== PC O-24:1_20:4 ==

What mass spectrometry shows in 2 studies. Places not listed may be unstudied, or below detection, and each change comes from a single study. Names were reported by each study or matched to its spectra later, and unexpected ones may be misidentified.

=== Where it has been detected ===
- HEK293 cells (Homo sapiens): 1 study
- blood plasma (Homo sapiens): 1 study
- small intestine (Mus musculus): 1 study